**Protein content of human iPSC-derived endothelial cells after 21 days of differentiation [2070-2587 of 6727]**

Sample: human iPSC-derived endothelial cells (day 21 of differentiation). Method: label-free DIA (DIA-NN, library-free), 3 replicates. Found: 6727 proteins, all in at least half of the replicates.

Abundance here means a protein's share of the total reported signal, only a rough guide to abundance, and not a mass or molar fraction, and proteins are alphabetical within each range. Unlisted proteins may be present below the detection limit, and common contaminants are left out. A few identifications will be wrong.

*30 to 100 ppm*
gene name,protein
AAAS,Aladin
AATF,Protein AATF
ABCF3,ATP-binding cassette sub-family F member 3
ABHD16A,Phosphatidylserine lipase ABHD16A
ACO1,Cytoplasmic aconitate hydratase
ACOT8,Acyl-coenzyme A thioesterase 8
ACOX1,Peroxisomal acyl-coenzyme A oxidase 1
ACP1,Low molecular weight phosphotyrosine protein phosphatase
ACSF3,"Malonate--CoA ligase ACSF3, mitochondrial"
ADAM9,Disintegrin and metalloproteinase domain-containing protein 9
ADGRL2,Adhesion G protein-coupled receptor L2
ADISSP,Adipose-secreted signaling protein
ADSL,Adenylosuccinate lyase
AGFG1,Arf-GAP domain and FG repeat-containing protein 1
ALDH3A2,Aldehyde dehydrogenase family 3 member A2
ALDH6A1,"Methylmalonate-semialdehyde/malonate-semialdehyde dehydrogenase [acylating], mitochondrial"
ALDOC,Fructose-bisphosphate aldolase C
ALG11,"GDP-Man:Man(3)GlcNAc(2)-PP-Dol alpha-1,2-mannosyltransferase"
ANTXR2,Anthrax toxin receptor 2
AP1S1,AP-1 complex subunit sigma-1A
ARAP1,"Arf-GAP with Rho-GAP domain, ANK repeat and PH domain-containing protein 1"
ARFGAP3,ADP-ribosylation factor GTPase-activating protein 3
ARFGEF2/ARFGEF1,Brefeldin A-inhibited guanine nucleotide-exchange protein 2
ARFRP1,ADP-ribosylation factor-related protein 1
ARMC10,Armadillo repeat-containing protein 10
ARMCX1,Armadillo repeat-containing X-linked protein 1
ARRB1,Beta-arrestin-1
ASCC2,Activating signal cointegrator 1 complex subunit 2
ASCC3,Activating signal cointegrator 1 complex subunit 3
ATAD3B,ATPase family AAA domain-containing protein 3B
ATG3,Ubiquitin-like-conjugating enzyme ATG3
ATG4B,Cysteine protease ATG4B
ATP2C1,Calcium-transporting ATPase type 2C member 1
ATP6AP1,V-type proton ATPase subunit S1
ATP6V0A1,V-type proton ATPase 116 kDa subunit a 1
ATP6V1D,V-type proton ATPase subunit D
AUP1,Lipid droplet-regulating VLDL assembly factor AUP1
BABAM2,BRISC and BRCA1-A complex member 2
BACC1,BPTF-associated chromatin complex component 1
BAG6,Large proline-rich protein BAG6
BCAR1,Breast cancer anti-estrogen resistance protein 1
BCCIP,BRCA2 and CDKN1A-interacting protein
BIN3,Bridging integrator 3
BPIFA1,BPI fold-containing family A member 1
BST1,ADP-ribosyl cyclase/cyclic ADP-ribose hydrolase 2
BZW1,eIF5-mimic protein 2
C11orf68,UPF0696 protein C11orf68
C8orf82,UPF0598 protein C8orf82
CACNA2D1,Voltage-dependent calcium channel subunit alpha-2/delta-1
CAMK2D,Calcium/calmodulin-dependent protein kinase type II subunit delta
CARHSP1,Calcium-regulated heat-stable protein 1
CAT,Catalase
CBL,E3 ubiquitin-protein ligase CBL
CCN1,CCN family member 1
CD2AP,CD2-associated protein
CDC40,Pre-mRNA-processing factor 17
CDK11B,Cyclin-dependent kinase 11B
CDK17,Cyclin-dependent kinase 17
CEMIP2,Cell surface hyaluronidase CEMIP2
CHAMP1,Chromosome alignment-maintaining phosphoprotein 1
CHCHD3,MICOS complex subunit MIC19
CHLSN,Protein cholesin
CHSY3,Chondroitin sulfate synthase 3
CIAO1,Probable cytosolic iron-sulfur protein assembly protein CIAO1
CLASP1,CLIP-associating protein 1
CLPX,"ATP-dependent clpX-like chaperone, mitochondrial"
COG3,Conserved oligomeric Golgi complex subunit 3
COG5,Conserved oligomeric Golgi complex subunit 5
COG6,Conserved oligomeric Golgi complex subunit 6
COL6A1,Collagen alpha-1(VI) chain
COPG2,Coatomer subunit gamma-2
COPS8,COP9 signalosome complex subunit 8
CORO7,Coronin-7
CPD,Carboxypeptidase D
CRAT,Carnitine O-acetyltransferase
CRIP2,Cysteine-rich protein 2
CSPG4,Chondroitin sulfate proteoglycan 4
CSRP2,Cysteine and glycine-rich protein 2
CSTF1,Cleavage stimulation factor subunit 1
CTH,Cystathionine gamma-lyase
CTR9,RNA polymerase-associated protein CTR9 homolog
CTTNBP2NL,CTTNBP2 N-terminal-like protein
CUL3,Cullin-3
CUL4A,Cullin-4A
CUL5,Cullin-5
CYB5B,Cytochrome b5 type B
CYP20A1,Cytochrome P450 20A1
DAD1,Dolichyl-diphosphooligosaccharide--protein glycosyltransferase subunit DAD1
DCAF7,DDB1- and CUL4-associated factor 7
DCAF8,DDB1- and CUL4-associated factor 8
DCAKD,Dephospho-CoA kinase domain-containing protein
DDAH2,Putative hydrolase DDAH2
DDX19B,ATP-dependent RNA helicase DDX19B
DDX23,Probable ATP-dependent RNA helicase DDX23
DDX3Y,ATP-dependent RNA helicase DDX3Y
DDX47,Probable ATP-dependent RNA helicase DDX47
DDX56,Probable ATP-dependent RNA helicase DDX56
DENR,Density-regulated protein
DHRS7B,Dehydrogenase/reductase SDR family member 7B
DHRSX,Polyprenol dehydrogenase
DHX16,Pre-mRNA-splicing factor ATP-dependent RNA helicase DHX16
DHX36,ATP-dependent DNA/RNA helicase DHX36
DIAPH1,Protein diaphanous homolog 1
DLGAP4,Disks large-associated protein 4
DNAJA3,"DnaJ homolog subfamily A member 3, mitochondrial"
DOCK6,Dedicator of cytokinesis protein 6
DOCK7,Dedicator of cytokinesis protein 7
DOCK9,Dedicator of cytokinesis protein 9
DR1,Protein Dr1
DUSP3,Dual specificity protein phosphatase 3
DYNC1LI1,Cytoplasmic dynein 1 light intermediate chain 1
EDC4,Enhancer of mRNA-decapping protein 4
EDF1,Endothelial differentiation-related factor 1
EIF1B/EIF1,Eukaryotic translation initiation factor 1b
EIF2B1,Translation initiation factor eIF2B subunit alpha
EIF4B,Eukaryotic translation initiation factor 4B
ELOB,Elongin-B
EMC2,ER membrane protein complex subunit 2
EMD,Emerin
ENAH,Protein enabled homolog
ENDOG,"Endonuclease G, mitochondrial"
ENO2,Gamma-enolase
EPB41L4B,Band 4.1-like protein 4B
EPHX1,Epoxide hydrolase 1
EPN2,Epsin-2
EPPK1,Epiplakin
ERLEC1,Endoplasmic reticulum lectin 1
ERRFI1,ERBB receptor feedback inhibitor 1
ESM1,Endothelial cell-specific molecule 1
EXD2,Exonuclease 3'-5' domain-containing protein 2
EXOC7,Exocyst complex component 7
EXOG,"Nuclease EXOG, mitochondrial"
EXOSC10,Exosome complex component 10
EXOSC5,Exosome complex component RRP46
EXOSC6,Exosome complex component MTR3
FAM98B,Protein FAM98B
FARP1,"FERM, ARHGEF and pleckstrin domain-containing protein 1"
FBLN2,Fibulin-2
FBXL18,F-box/LRR-repeat protein 18
FBXO7,F-box only protein 7
FHOD1,FH1/FH2 domain-containing protein 1
FILIP1L,Filamin A-interacting protein 1-like
FKBP14,Peptidyl-prolyl cis-trans isomerase FKBP14
FKBP15,FK506-binding protein 15
FTL,Ferritin light chain
FUCA2,Plasma alpha-L-fucosidase
FXR2,RNA-binding protein FXR2
GALC,Galactocerebrosidase
GALNT1,Polypeptide N-acetylgalactosaminyltransferase 1
GALNT7,N-acetylgalactosaminyltransferase 7
GAR1,H/ACA ribonucleoprotein complex subunit 1
GGCX,Vitamin K-dependent gamma-carboxylase
GIGYF2,GRB10-interacting GYF protein 2
GLIPR2,Golgi-associated plant pathogenesis-related protein 1
GLT8D1,Glycosyltransferase 8 domain-containing protein 1
GNL1,Guanine nucleotide-binding protein-like 1
GOLPH3,Golgi phosphoprotein 3
GOSR1,Golgi SNAP receptor complex member 1
GRB2,Growth factor receptor-bound protein 2
GSDMD,Gasdermin-D
GSDME,Gasdermin-E
GSK3B,Glycogen synthase kinase-3 beta
GSPT1/GSPT2,Eukaryotic peptide chain release factor GTP-binding subunit ERF3A
GTF2F1,General transcription factor IIF subunit 1
GTF2F2,General transcription factor IIF subunit 2
GUSB,Beta-glucuronidase
GXYLT1,Glucoside xylosyltransferase 1
HARS2,"Histidine--tRNA ligase, mitochondrial"
HEBP2,Heme-binding protein 2
HINT1,Adenosine 5'-monophosphoramidase HINT1
HK2,Hexokinase-2
HLA-C,"HLA class I histocompatibility antigen, C alpha chain"
HMBS,Porphobilinogen deaminase
HMGCS1,"Hydroxymethylglutaryl-CoA synthase, cytoplasmic"
HNRNPLL,Heterogeneous nuclear ribonucleoprotein L-like
HS2ST1,Heparan sulfate 2-O-sulfotransferase 1
HSPA14,Heat shock 70 kDa protein 14
HTRA2,"Serine protease HTRA2, mitochondrial"
IL6ST,Interleukin-6 receptor subunit beta
IMP4,U3 small nucleolar ribonucleoprotein protein IMP4
IMPDH1,Inosine-5'-monophosphate dehydrogenase 1
INTS11,Integrator complex subunit 11
IRF2BPL,Probable E3 ubiquitin-protein ligase IRF2BPL
ITGA11,Integrin alpha-11
ITGA4,Integrin alpha-4
ITGA6,Integrin alpha-6
ITPA,Inosine triphosphate pyrophosphatase
ITPR2,"Inositol 1,4,5-trisphosphate-gated calcium channel ITPR2"
JAG1,Protein jagged-1
JAK1,Tyrosine-protein kinase JAK1
KBTBD2,Kelch repeat and BTB domain-containing protein 2
KDM1A,Lysine-specific histone demethylase 1A
KHDRBS3,"KH domain-containing, RNA-binding, signal transduction-associated protein 3"
KIF1A,Kinesin-like protein KIF1A
KIF2A,Kinesin-like protein KIF2A
KYAT3,Kynurenine--oxoglutarate transaminase 3
LANCL1,Glutathione S-transferase LANCL1
LARP4,La-related protein 4
LARP4B,La-related protein 4B
LDLR,Low-density lipoprotein receptor
LGALS3BP,Galectin-3-binding protein
LMO7,LIM domain only protein 7
LPCAT4,Lysophospholipid acyltransferase LPCAT4
LPGAT1,Acyl-CoA:lysophosphatidylglycerol acyltransferase 1
LRIG3,Leucine-rich repeats and immunoglobulin-like domains protein 3
LRRC32,Transforming growth factor beta activator LRRC32
LRRC8A,Volume-regulated anion channel subunit LRRC8A
LRRK1,Leucine-rich repeat serine/threonine-protein kinase 1
LUC7L2,Putative RNA-binding protein Luc7-like 2
LUC7L3,Luc7-like protein 3
LUZP1,Leucine zipper protein 1
LYPLA2,Acyl-protein thioesterase 2
LYRM7,Complex III assembly factor LYRM7
MAN1B1,"Endoplasmic reticulum mannosyl-oligosaccharide 1,2-alpha-mannosidase"
MAP1A,Microtubule-associated protein 1A
MAP2K1,Dual specificity mitogen-activated protein kinase kinase 1
MAPK3,Mitogen-activated protein kinase 3
MARCHF5,E3 ubiquitin-protein ligase MARCHF5
MARCKS,Myristoylated alanine-rich C-kinase substrate
MBNL2/MBNL1,Muscleblind-like protein 2
MCCC2,"Methylcrotonoyl-CoA carboxylase beta chain, mitochondrial"
MCU,"Calcium uniporter protein, mitochondrial"
ME1,NADP-dependent malic enzyme
MEAK7,MTOR-associated protein MEAK7
METAP2,Methionine aminopeptidase 2
METTL1,tRNA (guanine-N(7)-)-methyltransferase
MFN1,Mitofusin-1
MFN2,Mitofusin-2
MGAT1,"Alpha-1,3-mannosyl-glycoprotein 2-beta-N-acetylglucosaminyltransferase"
MGAT2,"Alpha-1,6-mannosyl-glycoprotein 2-beta-N-acetylglucosaminyltransferase"
MIPEP,Mitochondrial intermediate peptidase
MMAB,Corrinoid adenosyltransferase MMAB
MOB4,MOB-like protein phocein
MOV10,Helicase MOV-10
MPRIP,Myosin phosphatase Rho-interacting protein
MRE11,Double-strand break repair protein MRE11
MRPL13,Large ribosomal subunit protein uL13m
MRPL2,Large ribosomal subunit protein uL2m
MRPL28,Large ribosomal subunit protein bL28m
MRPL46,Large ribosomal subunit protein mL46
MRPL47,Large ribosomal subunit protein uL29m
MRPL58,Large ribosomal subunit protein mL62
MRPS16,Small ribosomal subunit protein bS16m
MRPS2,Small ribosomal subunit protein uS2m
MRPS24,Small ribosomal subunit protein uS3m
MRPS28,Small ribosomal subunit protein bS1m
MRPS31,Small ribosomal subunit protein mS31
MSI2,RNA-binding protein Musashi homolog 2
MTFR1L,Mitochondrial fission regulator 1-like
MTG1,Mitochondrial ribosome-associated GTPase 1
MTMR6,"Phosphatidylinositol-3,5-bisphosphate 3-phosphatase MTMR6"
MTOR,Serine/threonine-protein kinase mTOR
MTX2,Metaxin-2
MVD,Diphosphomevalonate decarboxylase
MX2,Interferon-induced GTP-binding protein Mx2
MYL6B/MYL6,Myosin light chain 6B
MYLK2,"Myosin light chain kinase 2, skeletal/cardiac muscle"
MYO6,Unconventional myosin-VI
NAA10,N-alpha-acetyltransferase 10
NAA15,"N-alpha-acetyltransferase 15, NatA auxiliary subunit"
NAA50,N-alpha-acetyltransferase 50
NADK2,"NAD kinase 2, mitochondrial"
NBAS,NBAS subunit of NRZ tethering complex
NCBP1,Nuclear cap-binding protein subunit 1
NDRG1,Protein NDRG1
NDRG3,Protein NDRG3
NDUFA5,NADH dehydrogenase [ubiquinone] 1 alpha subcomplex subunit 5
NDUFA6,NADH dehydrogenase [ubiquinone] 1 alpha subcomplex subunit 6
NDUFA7,NADH dehydrogenase [ubiquinone] 1 alpha subcomplex subunit 7
NDUFB4,NADH dehydrogenase [ubiquinone] 1 beta subcomplex subunit 4
NELFB,Negative elongation factor B
NELFCD,Negative elongation factor C/D
NGDN,Neuroguidin
NHERF2,Na(+)/H(+) exchange regulatory cofactor NHE-RF2
NIF3L1,NIF3-like protein 1
NLE1,Notchless protein homolog 1
NMNAT1,Nicotinamide/nicotinic acid mononucleotide adenylyltransferase 1
NOL11,Nucleolar protein 11
NOP10,H/ACA ribonucleoprotein complex subunit 3
NOP16,Nucleolar protein 16
NOS1AP,Carboxyl-terminal PDZ ligand of neuronal nitric oxide synthase protein
NOVA1/NOVA2,RNA-binding protein Nova-1
NRAS/HRAS/KRAS,GTPase NRas
NRBP1,Nuclear receptor-binding protein
NT5C2,Cytosolic purine 5'-nucleotidase
NUBP2,Cytosolic Fe-S cluster assembly factor NUBP2
NUDCD3,NudC domain-containing protein 3
NUFIP2,FMR1-interacting protein NUFIP2
NUP107,Nuclear pore complex protein Nup107
NUP188,Nucleoporin NUP188
NUP214,Nuclear pore complex protein Nup214
NUP43,Nucleoporin Nup43
ODR4,Protein odr-4 homolog
OSGEP,tRNA N6-adenosine threonylcarbamoyltransferase
PACSIN2,Protein kinase C and casein kinase substrate in neurons protein 2
PAK1IP1,p21-activated protein kinase-interacting protein 1
PALD1,Paladin
PANK4,4'-phosphopantetheine phosphatase
PATL1,Protein PAT1 homolog 1
PAWR,PRKC apoptosis WT1 regulator protein
PBDC1,Protein PBDC1
PC,"Pyruvate carboxylase, mitochondrial"
PCNA,Proliferating cell nuclear antigen
PCYT1A,Choline-phosphate cytidylyltransferase A
PDCD11,Protein RRP5 homolog
PDE12,"2',5'-phosphodiesterase 12"
PDLIM4,PDZ and LIM domain protein 4
PDPR,"Pyruvate dehydrogenase phosphatase regulatory subunit, mitochondrial"
PFKM,"ATP-dependent 6-phosphofructokinase, muscle type"
PGM2L1,"Glucose 1,6-bisphosphate synthase"
PHLDB1,Pleckstrin homology-like domain family B member 1
PI4K2A,Phosphatidylinositol 4-kinase type 2-alpha
PIGG,"GPI ethanolamine phosphate transferase 2, catalytic subunit"
PIGU,GPI-anchor transamidase component PIGU
PITPNA,Phosphatidylinositol transfer protein alpha isoform
PMPCB,Mitochondrial-processing peptidase subunit beta
PNPT1,"Polyribonucleotide nucleotidyltransferase 1, mitochondrial"
POGLUT2,Protein O-glucosyltransferase 2
POLR1C,DNA-directed RNA polymerases I and III subunit RPAC1
POLR2G,DNA-directed RNA polymerase II subunit RPB7
PPID,Peptidyl-prolyl cis-trans isomerase D
PPIL1,Peptidyl-prolyl cis-trans isomerase-like 1
PPM1F,Protein phosphatase 1F
PPP1R7,Protein phosphatase 1 regulatory subunit 7
PPP1R8,Nuclear inhibitor of protein phosphatase 1
PPP4R1,Serine/threonine-protein phosphatase 4 regulatory subunit 1
PPP6C,Serine/threonine-protein phosphatase 6 catalytic subunit
PPT1,Palmitoyl-protein thioesterase 1
PPWD1,Peptidylprolyl isomerase domain and WD repeat-containing protein 1
PQBP1,Polyglutamine-binding protein 1
PREB,Guanine nucleotide-exchange factor SEC12
PRKAG1,5'-AMP-activated protein kinase subunit gamma-1
PRKG1,cGMP-dependent protein kinase 1
PROCR,Endothelial protein C receptor
PRP4K,Serine/threonine-protein kinase PRP4 homolog
PRPF3,U4/U6 small nuclear ribonucleoprotein Prp3
PRPF38B,Pre-mRNA-splicing factor 38B
PSAP,Prosaposin
PSMG1,Proteasome assembly chaperone 1
PTGFRN,Prostaglandin F2 receptor negative regulator
PTPN12,Tyrosine-protein phosphatase non-receptor type 12
PTPRE,Receptor-type tyrosine-protein phosphatase epsilon
PUM1,Pumilio homolog 1
PWP2,Periodic tryptophan protein 2 homolog
QDPR,Dihydropteridine reductase
QRICH1,Transcriptional regulator QRICH1
RAB11FIP5,Rab11 family-interacting protein 5
RAB21,Ras-related protein Rab-21
RAB27B/RAB27A,Ras-related protein Rab-27B
RABGAP1,Rab GTPase-activating protein 1
RAD21,Double-strand-break repair protein rad21 homolog
RANGAP1,Ran GTPase-activating protein 1
RAP2A/RAP2B/RAP2C,Ras-related protein Rap-2a
RAP2C,Ras-related protein Rap-2c
RAPH1,Ras-associated and pleckstrin homology domains-containing protein 1
RAVER1,Ribonucleoprotein PTB-binding 1
RBFOX2,RNA binding protein fox-1 homolog 2
RBM10,RNA-binding protein 10
RBM12B,RNA-binding protein 12B
RBM15,RNA-binding protein 15
RBM17,Splicing factor 45
RBM28,RNA-binding protein 28
RBM4B/RBM4,RNA-binding protein 4B
RBP1,Retinol-binding protein 1
REEP5,Receptor expression-enhancing protein 5
REXO2,"Oligoribonuclease, mitochondrial"
RHOT2,Mitochondrial Rho GTPase 2
RMDN1,Regulator of microtubule dynamics protein 1
RNF169,E3 ubiquitin-protein ligase RNF169
RNMT,mRNA cap guanine-N(7) methyltransferase
RPA2,Replication protein A 32 kDa subunit
RPL34,Large ribosomal subunit protein eL34
RPL35,Large ribosomal subunit protein uL29
RPP30,Ribonuclease P protein subunit p30
RPP40,Ribonuclease P protein subunit p40
RRAS2,Ras-related protein R-Ras2
RTRAF,"RNA transcription, translation and transport factor protein"
S100A16,Protein S100-A16
S1PR1,Sphingosine 1-phosphate receptor 1
SAFB,Scaffold attachment factor B1
SAR1B,Small COPII coat GTPase SAR1B
SARS2,"Serine--tRNA ligase, mitochondrial"
SBDS,Ribosome maturation protein SBDS
SCAF8,SR-related and CTD-associated factor 8
SCAMP3,Secretory carrier-associated membrane protein 3
SCPEP1,Retinoid-inducible serine carboxypeptidase
SDAD1,Protein SDA1 homolog
SDF2L1,Stromal cell-derived factor 2-like protein 1
SEC16A,Protein transport protein Sec16A
SEC23B,Protein transport protein Sec23B
SEC61B,Protein transport protein Sec61 subunit beta
SELENOT,Thioredoxin reductase-like selenoprotein T
SENP3,Sentrin-specific protease 3
SEPTIN6,Septin-6
SETD7,Histone-lysine N-methyltransferase SETD7
SHOC2,Leucine-rich repeat protein SHOC-2
SHROOM2,Protein Shroom2
SIL1,Nucleotide exchange factor SIL1
SKIC2,Superkiller complex protein 2
SKIC3,Superkiller complex protein 3
SKIC8,Superkiller complex protein 8
SLC12A4,Solute carrier family 12 member 4
SLC35B1,Solute carrier family 35 member B1
SLC35E1,Solute carrier family 35 member E1
SLC4A1AP,Kanadaptin
SLFN5,Schlafen family member 5
SLIT2,Slit homolog 2 protein
SLK,STE20-like serine/threonine-protein kinase
SMARCB1,SWI/SNF-related matrix-associated actin-dependent regulator of chromatin subfamily B member 1
SMARCC2/SMARCC1,SWI/SNF complex subunit SMARCC2
SMARCE1,SWI/SNF-related matrix-associated actin-dependent regulator of chromatin subfamily E member 1
SMC1A,Structural maintenance of chromosomes protein 1A
SMC3,Structural maintenance of chromosomes protein 3
SNCA,Alpha-synuclein
SNRPB2,U2 small nuclear ribonucleoprotein B''
SNRPF,Small nuclear ribonucleoprotein F
SNX17,Sorting nexin-17
SNX18,Sorting nexin-18
SNX2,Sorting nexin-2
SNX27,Sorting nexin-27
SORT1,Sortilin
SPNS1,Protein spinster homolog 1
SREK1,Splicing regulatory glutamine/lysine-rich protein 1
SRPX,Sushi repeat-containing protein SRPX
SRPX2,Sushi repeat-containing protein SRPX2
STING1,Stimulator of interferon genes protein
STK24,Serine/threonine-protein kinase 24
STK39,STE20/SPS1-related proline-alanine-rich protein kinase
STRIP1,Striatin-interacting protein 1
STRN,Striatin
STRN3,Striatin-3
STX16,Syntaxin-16
STX5,Syntaxin-5
SUMF1,Formylglycine-generating enzyme
SUPT6H,Transcription elongation factor SPT6
SUPV3L1,"ATP-dependent RNA helicase SUPV3L1, mitochondrial"
SYNE3,Nesprin-3
TBC1D9B,TBC1 domain family member 9B
TBCEL,Tubulin-specific chaperone cofactor E-like protein
TCERG1,Transcription elongation regulator 1
TEK,Angiopoietin-1 receptor
TGFB1,Transforming growth factor beta-1 proprotein
TGFB2,Transforming growth factor beta-2 proprotein
THEM6,Protein THEM6
THOC1,THO complex subunit 1
THOC2,THO complex subunit 2
THOC6,THO complex subunit 6
TIA1,Cytotoxic granule associated RNA binding protein TIA1
TIMM23,Mitochondrial import inner membrane translocase subunit Tim23
TMBIM6,Bax inhibitor 1
TMED4,Transmembrane emp24 domain-containing protein 4
TMEM11,"Transmembrane protein 11, mitochondrial"
TMEM168,Transmembrane protein 168
TMEM192,Transmembrane protein 192
TNFSF4,Tumor necrosis factor ligand superfamily member 4
TNPO3,Transportin-3
TNS1,Tensin-1
TOM1,Target of Myb1 membrane trafficking protein
TOMM34,Mitochondrial import receptor subunit TOM34
TOR1B,Torsin-1B
TPST2,Protein-tyrosine sulfotransferase 2
TRAPPC1,Trafficking protein particle complex subunit 1
TRAPPC4,Trafficking protein particle complex subunit 4
TRIM22,E3 ubiquitin-protein ligase TRIM22
TRIM25,E3 ubiquitin/ISG15 ligase TRIM25
TRIOBP,TRIO and F-actin-binding protein
TRMT10C,tRNA methyltransferase 10 homolog C
TRNT1,"CCA tRNA nucleotidyltransferase 1, mitochondrial"
TSPAN15,Tetraspanin-15
TSR1,Pre-rRNA-processing protein TSR1 homolog
TUBG1,Tubulin gamma-1 chain
TXNL4A,Thioredoxin-like protein 4A
UACA,Uveal autoantigen with coiled-coil domains and ankyrin repeats
UBE2J1,Ubiquitin-conjugating enzyme E2 J1
UBE3C,Ubiquitin-protein ligase E3C
UBE4A,Ubiquitin conjugation factor E4 A
UBLCP1,Ubiquitin-like domain-containing CTD phosphatase 1
UBTF,Nucleolar transcription factor 1
UBXN1,UBX domain-containing protein 1
UFSP2,Ufm1-specific protease 2
UGGT2,UDP-glucose:glycoprotein glucosyltransferase 2
USP10,Ubiquitin carboxyl-terminal hydrolase 10
USP47,Ubiquitin carboxyl-terminal hydrolase 47
USP9Y/USP9X,Ubiquitin carboxyl-terminal hydrolase 9Y
UTP14A,U3 small nucleolar RNA-associated protein 14 homolog A
UTP15,U3 small nucleolar RNA-associated protein 15 homolog
UTP6,U3 small nucleolar RNA-associated protein 6 homolog
UTRN,Utrophin
UXS1,UDP-glucuronic acid decarboxylase 1
VAC14,Protein VAC14 homolog
VAMP2/VAMP3,Vesicle-associated membrane protein 2
VAMP7,Vesicle-associated membrane protein 7
VAPB,Vesicle-associated membrane protein-associated protein B/C
VPS11,Vacuolar protein sorting-associated protein 11 homolog
VPS18,Vacuolar protein sorting-associated protein 18 homolog
VPS35L,VPS35 endosomal protein-sorting factor-like
VPS51,Vacuolar protein sorting-associated protein 51 homolog
VWA8,von Willebrand factor A domain-containing protein 8
VWF,von Willebrand factor
WARS2,"Tryptophan--tRNA ligase, mitochondrial"
WDR12,Ribosome biogenesis protein WDR12
WDR26,WD repeat-containing protein 26
WDR3,WD repeat-containing protein 3
WDR5,WD repeat-containing protein 5
WDR75,WD repeat-containing protein 75
WFS1,Wolframin
WTAP,Pre-mRNA-splicing regulator WTAP
XPO7,Exportin-7
XRCC1,DNA repair protein XRCC1
XRCC4,DNA repair protein XRCC4
XXYLT1,Xyloside xylosyltransferase 1
YES1,Tyrosine-protein kinase Yes
ZC3H15,Zinc finger CCCH domain-containing protein 15
ZC3H4,Zinc finger CCCH domain-containing protein 4
ZC3H7B,Zinc finger CCCH domain-containing protein 7B
ZC3HAV1,Zinc finger CCCH-type antiviral protein 1
ZCCHC3,Zinc finger CCHC domain-containing protein 3
ZFR,Zinc finger RNA-binding protein